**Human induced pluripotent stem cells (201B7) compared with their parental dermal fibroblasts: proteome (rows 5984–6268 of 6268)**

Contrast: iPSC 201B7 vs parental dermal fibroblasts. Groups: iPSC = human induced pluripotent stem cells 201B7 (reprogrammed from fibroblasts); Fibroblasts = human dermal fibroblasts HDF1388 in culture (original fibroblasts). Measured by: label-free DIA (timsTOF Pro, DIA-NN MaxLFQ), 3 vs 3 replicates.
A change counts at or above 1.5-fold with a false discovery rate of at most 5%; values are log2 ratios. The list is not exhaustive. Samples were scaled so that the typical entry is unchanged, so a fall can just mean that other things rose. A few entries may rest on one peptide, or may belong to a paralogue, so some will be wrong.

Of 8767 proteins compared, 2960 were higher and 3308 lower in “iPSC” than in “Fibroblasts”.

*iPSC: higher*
Gene,Protein name,Log2 ratio,Consistent replicates,q
SNRPD3,Small nuclear ribonucleoprotein Sm D3,+0.6,3/3,0.008
RNF214,RING finger protein 214,+0.6,3/3,0.0001
NF1,Neurofibromin,+0.6,3/3,0.0001
COQ7,"NADPH-dependent 3-demethoxyubiquinone 3-hydroxylase, mitochondrial",+0.6,3/3,0.02
BAG6,Large proline-rich protein BAG6,+0.6,3/3,4e-05
CCNC,Cyclin-C,+0.6,3/3,0.04
POLR2B,DNA-directed RNA polymerase II subunit RPB2,+0.6,3/3,0.0002
PAWR,PRKC apoptosis WT1 regulator protein,+0.6,3/3,0.0007
MB21D2,Nucleotidyltransferase MB21D2,+0.6,3/3,0.0005
UBAC2,Ubiquitin-associated domain-containing protein 2,+0.6,3/3,0.0008
XIAP,E3 ubiquitin-protein ligase XIAP,+0.6,3/3,0.0002
PSMG3,Proteasome assembly chaperone 3,+0.6,3/3,0.0001
MGMT,Methylated-DNA--protein-cysteine methyltransferase,+0.6,3/3,0.002
GTF2B,Transcription initiation factor IIB,+0.6,3/3,0.0003
NUDCD2,NudC domain-containing protein 2,+0.6,3/3,0.0003
TRIP13,Pachytene checkpoint protein 2 homolog,+0.6,3/3,0.002
CCDC117,Coiled-coil domain-containing protein 117,+0.6,3/3,0.03
CEBPB,CCAAT/enhancer-binding protein beta,+0.6,3/3,0.05
ATP5ME,"ATP synthase F(0) complex subunit e, mitochondrial",+0.6,3/3,0.004
TRAF2,TNF receptor-associated factor 2,+0.6,3/3,0.0003
GSKIP,GSK3B-interacting protein,+0.6,3/3,8e-05
NXF1,Nuclear RNA export factor 1,+0.6,3/3,0.0001
GLRX5,"Glutaredoxin-related protein 5, mitochondrial",+0.6,3/3,0.0001
KDM5A,Lysine-specific demethylase 5A,+0.6,3/3,0.02
TRIM28,Transcription intermediary factor 1-beta,+0.6,3/3,3e-05
RPS8,Small ribosomal subunit protein eS8,+0.6,3/3,0.0002
HERPUD2,Homocysteine-responsive endoplasmic reticulum-resident ubiquitin-like domain member 2 protein,+0.6,3/3,0.05
ZNF512B,Zinc finger protein 512B,+0.6,3/3,0.02
HEATR1,HEAT repeat-containing protein 1,+0.6,3/3,0.0004
RBM5,RNA-binding protein 5,+0.6,3/3,0.0003
RAE1,mRNA export factor RAE1,+0.6,3/3,0.001
GPS2,G protein pathway suppressor 2,+0.6,3/3,0.05
RALBP1,RalA-binding protein 1,+0.6,3/3,0.0009
STK38L,Serine/threonine-protein kinase 38-like,+0.6,3/3,0.002
YAE1,Protein YAE1 homolog,+0.6,3/3,0.008
TINF2,TERF1-interacting nuclear factor 2,+0.6,3/3,0.02
RBM19,Probable RNA-binding protein 19,+0.6,3/3,0.0008
RBM4B,RNA-binding protein 4B,+0.6,3/3,0.02
SMG1,Serine/threonine-protein kinase SMG1,+0.6,3/3,0.0002
ACADM,"Medium-chain specific acyl-CoA dehydrogenase, mitochondrial",+0.6,3/3,0.0001
PSMG4,Proteasome assembly chaperone 4,+0.6,3/3,0.001
MDP1,Magnesium-dependent phosphatase 1,+0.6,3/3,0.02
PUDP,Pseudouridine-5'-phosphatase,+0.6,3/3,0.03
NSD2,Histone-lysine N-methyltransferase NSD2,+0.6,3/3,0.03
RHOT1,Mitochondrial Rho GTPase 1,+0.6,3/3,0.0005
STRAP,Serine-threonine kinase receptor-associated protein,+0.6,3/3,5e-05
CYRIB,CYFIP-related Rac1 interactor B,+0.6,3/3,0.0003
HDAC3,Histone deacetylase 3,+0.6,3/3,0.0005
EIF4ENIF1,Eukaryotic translation initiation factor 4E transporter,+0.6,3/3,0.0009
TIMMDC1,"Complex I assembly factor TIMMDC1, mitochondrial",+0.6,3/3,0.0002
KCNK1,Potassium channel subfamily K member 1,+0.6,3/3,0.03
LCMT1,Leucine carboxyl methyltransferase 1,+0.6,3/3,0.0005
FASTKD1,"FAST kinase domain-containing protein 1, mitochondrial",+0.6,3/3,0.005
COX16,"Cytochrome c oxidase assembly protein COX16 homolog, mitochondrial",+0.6,3/3,0.005
ANAPC4,Anaphase-promoting complex subunit 4,+0.6,3/3,0.0002
CPSF7,Cleavage and polyadenylation specificity factor subunit 7,+0.6,3/3,0.0002
SLC38A9,Neutral amino acid transporter 9,+0.6,3/3,0.03
MT-CYB,Cytochrome b,+0.6,3/3,0.01
SETD3,Actin-histidine N-methyltransferase,+0.6,3/3,0.0007
RNF34,E3 ubiquitin-protein ligase RNF34,+0.6,3/3,0.005
BTF3,Transcription factor BTF3,+0.6,3/3,0.004
MRPL50,Large ribosomal subunit protein mL50,+0.6,3/3,8e-05
MRPS24,Small ribosomal subunit protein uS3m,+0.6,3/3,0.0002
ABHD17B,Alpha/beta hydrolase domain-containing protein 17B,+0.6,3/3,0.02
RSRC1,Serine/Arginine-related protein 53,+0.6,3/3,0.02
SPPL2B,Signal peptide peptidase-like 2B,+0.6,3/3,0.01
CHSY1,Chondroitin sulfate synthase 1,+0.6,3/3,0.03
MRPL32,Large ribosomal subunit protein bL32m,+0.6,3/3,0.004
NAA25,"N-alpha-acetyltransferase 25, NatB auxiliary subunit",+0.6,3/3,0.0003
ALDH16A1,Aldehyde dehydrogenase family 16 member A1,+0.6,3/3,0.0002
ELP3,Elongator complex protein 3,+0.6,3/3,0.0003
MTX2,Metaxin-2,+0.6,3/3,0.0004
TIMM50,Mitochondrial import inner membrane translocase subunit TIM50,+0.6,3/3,7e-05
SLC11A2,Natural resistance-associated macrophage protein 2,+0.6,3/3,0.02
FAM162A,Protein FAM162A,+0.6,3/3,0.002
PDRG1,p53 and DNA damage-regulated protein 1,+0.6,3/3,0.002
QKI,KH domain-containing RNA-binding protein QKI,+0.6,3/3,0.0001
WWC2,Protein WWC2,+0.6,3/3,0.03
WDR41,WD repeat-containing protein 41,+0.6,3/3,0.004
DYNC2LI1,Cytoplasmic dynein 2 light intermediate chain 1,+0.6,3/3,0.05

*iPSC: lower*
Symbol,Protein name,Log2 ratio,Consistent replicates,q
PPTC7,Protein phosphatase PTC7 homolog,-0.7,3/3,0.04
BOLA1,BolA-like protein 1,-0.7,3/3,9e-05
VPS53,Vacuolar protein sorting-associated protein 53 homolog,-0.7,3/3,8e-05
MKRN2,E3 ubiquitin-protein ligase makorin-2,-0.7,3/3,0.0002
RAB9A,Ras-related protein Rab-9A,-0.7,3/3,0.0005
CRTC1,CREB-regulated transcription coactivator 1,-0.7,3/3,0.0003
MAPRE3,Microtubule-associated protein RP/EB family member 3,-0.7,3/3,0.01
TMCC1,Transmembrane and coiled-coil domains protein 1,-0.7,3/3,0.009
TBC1D5,TBC1 domain family member 5,-0.7,3/3,9e-05
RCBTB2,RCC1 and BTB domain-containing protein 2,-0.7,3/3,0.04
ASS1,Argininosuccinate synthase,-0.7,3/3,0.0001
AP5B1,AP-5 complex subunit beta-1,-0.7,3/3,0.003
ST7,Suppressor of tumorigenicity 7 protein,-0.7,2/2,0.01
NDUFB2,"NADH dehydrogenase [ubiquinone] 1 beta subcomplex subunit 2, mitochondrial",-0.7,3/3,0.006
PCYT2,Ethanolamine-phosphate cytidylyltransferase,-0.7,3/3,4e-05
F8A1,40-kDa huntingtin-associated protein,-0.7,3/3,5e-05
WASL,Actin nucleation-promoting factor WASL,-0.7,3/3,0.002
ELF1,ETS-related transcription factor Elf-1,-0.7,3/3,0.02
ARRDC1,Arrestin domain-containing protein 1,-0.7,3/3,0.03
WWC1,Protein KIBRA,-0.7,3/3,0.003
CSK,Tyrosine-protein kinase CSK,-0.7,3/3,3e-05
DZIP3,E3 ubiquitin-protein ligase DZIP3,-0.7,3/3,0.0006
CLIP2,CAP-Gly domain-containing linker protein 2,-0.7,3/3,9e-05
ABCB8,Mitochondrial potassium channel ATP-binding subunit,-0.7,3/3,0.002
HDAC4,Histone deacetylase 4,-0.7,3/3,0.001
NDUFV1,"NADH dehydrogenase [ubiquinone] flavoprotein 1, mitochondrial",-0.7,3/3,0.0003
VPS52,Vacuolar protein sorting-associated protein 52 homolog,-0.7,3/3,0.0002
MAN2C1,Alpha-mannosidase 2C1,-0.7,3/3,0.0004
VPS16,Vacuolar protein sorting-associated protein 16 homolog,-0.7,3/3,0.0002
EEF1AKMT1,EEF1A lysine methyltransferase 1,-0.7,3/3,0.004
RCBTB1,RCC1 and BTB domain-containing protein 1,-0.7,3/3,0.02
PLSCR1,Phospholipid scramblase 1,-0.7,3/3,0.001
URGCP,Up-regulator of cell proliferation,-0.7,3/3,0.003
PDLIM1,PDZ and LIM domain protein 1,-0.7,3/3,4e-05
IFT43,Intraflagellar transport protein 43 homolog,-0.7,3/3,0.006
VPS8,Vacuolar protein sorting-associated protein 8 homolog,-0.7,3/3,0.001
ASCC2,Activating signal cointegrator 1 complex subunit 2,-0.7,3/3,0.0001
RGL2,Ral guanine nucleotide dissociation stimulator-like 2,-0.7,3/3,0.002
MAGT1,Dolichyl-diphosphooligosaccharide--protein glycosyltransferase subunit MAGT1,-0.7,3/3,0.003
WASF3,Actin-binding protein WASF3,-0.7,3/3,0.008
PIGX,"GPI alpha-1,4-mannosyltransferase I, stabilizing subunit",-0.7,3/3,0.04
PITPNB,Phosphatidylinositol transfer protein beta isoform,-0.7,3/3,4e-05
RASA1,Ras GTPase-activating protein 1,-0.7,3/3,0.0003
OTUD7B,OTU domain-containing protein 7B,-0.7,3/3,0.001
AMOTL1,Angiomotin-like protein 1,-0.7,3/3,0.03
ERC1,ELKS/Rab6-interacting/CAST family member 1,-0.7,3/3,0.0001
ITM2B,Integral membrane protein 2B,-0.7,3/3,0.0006
NHLRC2,NHL repeat-containing protein 2,-0.7,3/3,0.0001
BMI1,Polycomb complex protein BMI-1,-0.7,3/3,0.004
RIMOC1,RAB7A-interacting MON1-CCZ1 complex subunit 1,-0.7,3/3,0.0007
SARS1,"Serine--tRNA ligase, cytoplasmic",-0.7,3/3,3e-05
KTI12,Protein KTI12 homolog,-0.7,3/3,0.002
RELCH,RAB11-binding protein RELCH,-0.7,3/3,9e-05
H1-0,Histone H1.0,-0.7,3/3,0.02
TMEM184C,Transmembrane protein 184C,-0.7,3/3,0.001
WDR37,WD repeat-containing protein 37,-0.7,3/3,0.0002
PITPNM1,Membrane-associated phosphatidylinositol transfer protein 1,-0.7,3/3,0.003
CLTA,Clathrin light chain A,-0.7,3/3,2e-05
EDEM3,ER degradation-enhancing alpha-mannosidase-like protein 3,-0.7,3/3,0.0003
UGGT1,UDP-glucose:glycoprotein glucosyltransferase 1,-0.7,3/3,1e-05
MICU2,"Calcium uptake protein 2, mitochondrial",-0.7,3/3,0.0002
NME6,Nucleoside diphosphate kinase 6,-0.7,3/3,0.03
RIGI,Antiviral innate immune response receptor RIG-I,-0.7,3/3,8e-05
SCFD2,Sec1 family domain-containing protein 2,-0.7,3/3,9e-05
DUS3L,tRNA-dihydrouridine(47) synthase [NAD(P)(+)]-like,-0.7,3/3,0.004
DNAJB12,DnaJ homolog subfamily B member 12,-0.7,3/3,0.001
KDELR1,ER lumen protein-retaining receptor 1,-0.7,3/3,0.03
RUSC2,AP-4 complex accessory subunit RUSC2,-0.7,3/3,0.0007
H4C1,Histone H4,-0.7,3/3,0.005
SEC24C,Protein transport protein Sec24C,-0.7,3/3,4e-05
ADAMTS7,A disintegrin and metalloproteinase with thrombospondin motifs 7,-0.7,3/3,0.004
PRKAG2,5'-AMP-activated protein kinase subunit gamma-2,-0.7,3/3,0.01
GYS1,"Glycogen [starch] synthase, muscle",-0.7,3/3,0.0002
NCK1,SH2/SH3 adapter protein NCK1,-0.7,3/3,0.0002
ATF6B,Cyclic AMP-dependent transcription factor ATF-6 beta,-0.7,3/3,0.005
CARS2,"Probable cysteine--tRNA ligase, mitochondrial",-0.7,3/3,0.0007
TRAPPC9,Trafficking protein particle complex subunit 9,-0.7,3/3,0.0003
MAPK14,Mitogen-activated protein kinase 14,-0.7,3/3,9e-05
PPP4R1,Serine/threonine-protein phosphatase 4 regulatory subunit 1,-0.7,3/3,0.0002
COPZ1,Coatomer subunit zeta-1,-0.7,3/3,0.0008
MBOAT7,Membrane-bound acylglycerophosphatidylinositol O-acyltransferase MBOAT7,-0.7,3/3,6e-05
PFKP,"ATP-dependent 6-phosphofructokinase, platelet type",-0.7,3/3,9e-05
UMAD1,UBAP1-MVB12-associated (UMA)-domain containing protein 1,-0.7,3/3,0.008
HSPA1L,Heat shock 70 kDa protein 1-like,-0.7,3/3,0.0001
DGLUCY,"D-glutamate cyclase, mitochondrial",-0.7,3/3,0.008
KPNA1,Importin subunit alpha-5,-0.7,3/3,0.0002
AP4E1,AP-4 complex subunit epsilon-1,-0.7,3/3,0.002
UBQLN2,Ubiquilin-2,-0.7,3/3,0.0002
IER3IP1,Immediate early response 3-interacting protein 1,-0.7,3/3,0.005
ATP6V1C1,V-type proton ATPase subunit C 1,-0.7,3/3,0.0001
DPYSL2,Dihydropyrimidinase-related protein 2,-0.7,3/3,0.0001
OSBPL2,Oxysterol-binding protein-related protein 2,-0.7,3/3,0.003
HIP1,Huntingtin-interacting protein 1,-0.7,3/3,0.0002
IMPDH1,Inosine-5'-monophosphate dehydrogenase 1,-0.7,3/3,0.0004
NDUFV2,"NADH dehydrogenase [ubiquinone] flavoprotein 2, mitochondrial",-0.7,3/3,9e-05
DAB2IP,Disabled homolog 2-interacting protein,-0.7,3/3,0.002
ZFYVE16,Zinc finger FYVE domain-containing protein 16,-0.7,3/3,0.0005
CAMKK1,Calcium/calmodulin-dependent protein kinase kinase 1,-0.7,3/3,0.02
PTRH2,"Peptidyl-tRNA hydrolase 2, mitochondrial",-0.7,3/3,0.002
HELZ,Probable helicase with zinc finger domain,-0.7,3/3,0.004
JAG1,Protein jagged-1,-0.7,3/3,0.003
TMEM135,Transmembrane protein 135,-0.7,3/3,0.007
SEC62,Translocation protein SEC62,-0.7,3/3,5e-05
LIAT1,Protein LIAT1,-0.7,3/3,0.001
GALT,Galactose-1-phosphate uridylyltransferase,-0.7,3/3,0.0009
CLPTM1L,Lipid scramblase CLPTM1L,-0.7,3/3,0.0001
PSMD14,26S proteasome non-ATPase regulatory subunit 14,-0.7,3/3,0.03
PCBD1,Pterin-4-alpha-carbinolamine dehydratase,-0.7,3/3,0.006
GUSB,Beta-glucuronidase,-0.7,3/3,0.002
DOCK1,Dedicator of cytokinesis protein 1,-0.7,3/3,0.0003
DENND4A,C-myc promoter-binding protein,-0.7,2/2,0.03
CDK6,Cyclin-dependent kinase 6,-0.7,3/3,0.001
CPXM2,Inactive carboxypeptidase-like protein X2,-0.7,3/3,0.008
GPR61,G-protein coupled receptor 61,-0.7,3/3,0.005
PRRC1,Protein PRRC1,-0.7,3/3,0.001
BNIP1,Vesicle transport protein SEC20,-0.6,3/3,0.0001
ALDH3A2,Aldehyde dehydrogenase family 3 member A2,-0.6,3/3,0.009
ACSF3,"Malonate--CoA ligase ACSF3, mitochondrial",-0.6,3/3,0.002
DTNA,Dystrobrevin alpha,-0.6,3/3,0.0008
UBXN2A,UBX domain-containing protein 2A,-0.6,3/3,0.002
RDX,Radixin,-0.6,3/3,3e-05
EXOC4,Exocyst complex component 4,-0.6,3/3,5e-05
MT-ND4,NADH-ubiquinone oxidoreductase chain 4,-0.6,3/3,0.0007
RAB8B,Ras-related protein Rab-8B,-0.6,3/3,0.0003
ERCC5,DNA excision repair protein ERCC-5,-0.6,3/3,0.01
FIG4,Polyphosphoinositide phosphatase,-0.6,3/3,0.001
SIPA1L3,Signal-induced proliferation-associated 1-like protein 3,-0.6,3/3,0.002
TOMM40L,Mitochondrial import receptor subunit TOM40B,-0.6,3/3,0.003
POM121C,Nuclear envelope pore membrane protein POM 121C,-0.6,3/3,0.02
RPN2,Dolichyl-diphosphooligosaccharide--protein glycosyltransferase subunit 2,-0.6,3/3,5e-05
MTRR,Methionine synthase reductase,-0.6,3/3,0.0008
TATDN3,Deoxyribonuclease TATDN3,-0.6,3/3,0.0009
CCS,Copper chaperone for superoxide dismutase,-0.6,3/3,0.0005
SMDT1,"Essential MCU regulator, mitochondrial",-0.6,3/3,0.002
ATP6V1F,V-type proton ATPase subunit F,-0.6,3/3,0.001
COX19,Cytochrome c oxidase assembly protein COX19,-0.6,3/3,0.002
MTMR10,Myotubularin-related protein 10,-0.6,3/3,0.001
STRIP1,Striatin-interacting protein 1,-0.6,3/3,0.0003
NDUFS6,"NADH dehydrogenase [ubiquinone] iron-sulfur protein 6, mitochondrial",-0.6,3/3,0.0001
NRBP1,Nuclear receptor-binding protein,-0.6,3/3,6e-05
MACROD1,ADP-ribose glycohydrolase MACROD1,-0.6,3/3,0.002
OSBP,Oxysterol-binding protein 1,-0.6,3/3,4e-05
CHPT1,Cholinephosphotransferase 1,-0.6,3/3,0.01
ISCU,Iron-sulfur cluster assembly enzyme ISCU,-0.6,3/3,0.005
SDHB,"Succinate dehydrogenase [ubiquinone] iron-sulfur subunit, mitochondrial",-0.6,3/3,0.0004
AP5Z1,AP-5 complex subunit zeta-1,-0.6,3/3,0.01
AP3D1,AP-3 complex subunit delta-1,-0.6,3/3,0.0001
FZR1,Fizzy-related protein homolog,-0.6,3/3,0.04
IGSF8,Immunoglobulin superfamily member 8,-0.6,3/3,0.003
TAOK2,Serine/threonine-protein kinase TAO2,-0.6,3/3,0.003
FBXW8,F-box/WD repeat-containing protein 8,-0.6,3/3,0.001
LRSAM1,E3 ubiquitin-protein ligase LRSAM1,-0.6,3/3,0.002
SLC25A1,"Tricarboxylate transport protein, mitochondrial",-0.6,3/3,8e-05
ATE1,Arginyl-tRNA--protein transferase 1,-0.6,3/3,0.007
FLOT1,Flotillin-1,-0.6,3/3,0.0006
PYROXD1,Pyridine nucleotide-disulfide oxidoreductase domain-containing protein 1,-0.6,3/3,0.02
SERPING1,Plasma protease C1 inhibitor,-0.6,3/3,0.01
TRIM56,E3 ubiquitin-protein ligase TRIM56,-0.6,3/3,0.0002
RAB18,Ras-related protein Rab-18,-0.6,3/3,0.0003
TRMT61B,"tRNA (adenine(58)-N(1))-methyltransferase, mitochondrial",-0.6,3/3,0.03
NFX1,Transcriptional repressor NF-X1,-0.6,3/3,0.006
KPNA4,Importin subunit alpha-3,-0.6,3/3,0.0002
USP15,Ubiquitin carboxyl-terminal hydrolase 15,-0.6,3/3,0.0001
SIK2,Serine/threonine-protein kinase SIK2,-0.6,3/3,0.02
CNGA1,Cyclic nucleotide-gated channel alpha-1,-0.6,3/3,0.03
SLC26A2,Sulfate transporter,-0.6,3/3,0.003
DHRS4,Dehydrogenase/reductase SDR family member 4,-0.6,3/3,0.0002
RNF123,E3 ubiquitin-protein ligase RNF123,-0.6,3/3,0.006
BTD,Biotinidase,-0.6,3/3,0.004
ABCD3,ATP-binding cassette sub-family D member 3,-0.6,3/3,0.0002
VPS4A,Vacuolar protein sorting-associated protein 4A,-0.6,3/3,0.0001
SELENOI,Ethanolaminephosphotransferase 1,-0.6,3/3,0.0006
IFT22,Intraflagellar transport protein 22 homolog,-0.6,3/3,0.03
TMEM230,Transmembrane protein 230,-0.6,3/3,0.002
VPS50,Syndetin,-0.6,3/3,0.0003
SIM1,Single-minded homolog 1,-0.6,3/3,0.0007
RECQL,ATP-dependent DNA helicase Q1,-0.6,3/3,0.02
FAF2,FAS-associated factor 2,-0.6,3/3,0.0001
PGAM1,Phosphoglycerate mutase 1,-0.6,3/3,0.001
RAC1,Ras-related C3 botulinum toxin substrate 1,-0.6,3/3,0.01
HIP1R,Huntingtin-interacting protein 1-related protein,-0.6,3/3,0.0003
NID1,Nidogen-1,-0.6,3/3,0.004
C1orf43,Protein C1orf43,-0.6,3/3,0.02
GLRX2,"Glutaredoxin-2, mitochondrial",-0.6,3/3,0.02
ACOT8,Acyl-coenzyme A thioesterase 8,-0.6,3/3,0.0003
FBXO38,F-box only protein 38,-0.6,3/3,0.03
NBR1,Next to BRCA1 gene 1 protein,-0.6,3/3,0.01
ANKRD52,Serine/threonine-protein phosphatase 6 regulatory ankyrin repeat subunit C,-0.6,3/3,0.006
FHL3,Four and a half LIM domains protein 3,-0.6,3/3,0.0004
UCHL3,Ubiquitin carboxyl-terminal hydrolase isozyme L3,-0.6,3/3,0.0006
BCS1L,Mitochondrial chaperone BCS1,-0.6,3/3,0.0005
ACLY,ATP-citrate synthase,-0.6,3/3,4e-05
DERA,Deoxyribose-phosphate aldolase,-0.6,3/3,0.0001
LMBRD1,Lysosomal cobalamin transport escort protein LMBD1,-0.6,3/3,0.02
TSC2,Tuberin,-0.6,3/3,0.0002
USP54,Ubiquitin carboxyl-terminal hydrolase 54,-0.6,3/3,0.007
CHMP4B,Charged multivesicular body protein 4b,-0.6,3/3,0.0002
KIF1C,Kinesin-like protein KIF1C,-0.6,3/3,0.0008
EVL,Ena/VASP-like protein,-0.6,3/3,0.04
RASA2,Ras GTPase-activating protein 2,-0.6,3/3,0.007
SPECC1L,Cytospin-A,-0.6,3/3,0.0004
CAPN15,Calpain-15,-0.6,3/3,0.04
DDB2,DNA damage-binding protein 2,-0.6,3/3,0.006
TNFRSF10B,Tumor necrosis factor receptor superfamily member 10B,-0.6,3/3,0.02
DNPH1,5-hydroxymethyl-dUMP N-hydrolase,-0.6,3/3,0.001